YMR178W, Uncharacterized protein YMR178W, Saccharomyces cerevisiae [Q03219]

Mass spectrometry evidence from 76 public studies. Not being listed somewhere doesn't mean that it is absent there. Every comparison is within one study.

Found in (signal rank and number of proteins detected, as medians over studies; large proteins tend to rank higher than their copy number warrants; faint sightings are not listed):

- cultured cells  #1100 of 3300 (69 studies, middle half 870 to 1400)
- meiotic cells  #1100 of 2600 (1 study)
- colonies  #1500 of 2500 (1 study)

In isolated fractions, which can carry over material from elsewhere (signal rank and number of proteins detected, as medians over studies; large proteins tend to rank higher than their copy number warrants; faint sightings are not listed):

- cultured cells, soluble fraction  #760 of 2700 (1 study)

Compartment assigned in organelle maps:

- cytosol  yeast cells

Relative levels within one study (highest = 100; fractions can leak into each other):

- fractions of cultured cells: whole 100, carbonate-washed membranes 72, ER membranes, Rtn1 immunoisolation 54, crude membranes 41
- fractions of cultured cells: cytosol 100, 3,000 g pellet 18, 12,000 g pellet 18, 6,000 g pellet 15, down to 24,000 g pellet 12

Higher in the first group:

- 42 °C for 60 min vs 25 °C, Hsf1-depleted Msn2/4-deleted cells, in Saccharomyces cerevisiae cells: 2-fold (n=3)
- 37 °C for 60 min vs 25 °C, Hsf1-depleted Msn2/4-deleted cells, in Saccharomyces cerevisiae cells: 2-fold (n=3)
- Hsf1 depletion with Msn2/Msn4 deletion vs wild type, at 37 °C for 60 min, in Saccharomyces cerevisiae cells: 1.5-fold (n=3)
- 42 °C for 30 min vs 25 °C, Hsf1-depleted Msn2/4-deleted cells, in Saccharomyces cerevisiae anchor-away strain cells: 1.8-fold (n=3)
- 0.45 mM H2O2 (15 min) vs untreated, monosome fraction, in sucrose gradient fractions of formaldehyde-crosslinked cytoplasmic extracts from Saccharomyces cerevisiae BY4741 cells: 3.2-fold (n=4)
- 10 mM 3-AT (15 min) vs untreated, monosome fraction, in sucrose gradient fractions of formaldehyde-crosslinked cytoplasmic extracts from Saccharomyces cerevisiae BY4741 cells: 5-fold (n=4)
- 8 mM DTT (2 h) vs untreated, in whole-cell homogenate of Saccharomyces cerevisiae (strain SSY122) cells grown in SCD medium: 1.6-fold (n=3)

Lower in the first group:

- 46 °C for 30 min vs 25 °C, in soluble fraction of Saccharomyces cerevisiae cultures: quantified only in 25 °C (n=3)
- oleate vs glucose as carbon source, in whole cells of Saccharomyces cerevisiae strain BY4741: 1.6-fold (n=4)

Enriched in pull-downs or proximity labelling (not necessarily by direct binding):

- HA-PUB1 mutant N pull-down vs background control pull-down, in anti-HA pull-downs from Saccharomyces cerevisiae cell lysates: 2.3-fold (n=5)
- ALFA-tagged Lcb1 lacking transmembrane helix 1 pull-down vs untagged control pull-down, in anti-ALFA pull-downs from Saccharomyces cerevisiae cells: 2.1-fold (n=3)

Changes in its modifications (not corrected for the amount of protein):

- S198 phosphorylation (Q03219): nitrogen starvation vs exponential growth, wild type, in Saccharomyces cerevisiae wild-type cells grown in synthetic dextrose complete medium: 1.8-fold lower (n=6)
- S263 phosphorylation (Q03219): 8 days of starvation vs exponential growth, both untreated, in Saccharomyces cerevisiae cells grown in SD medium: quantified only in day 8 untreated (n=3)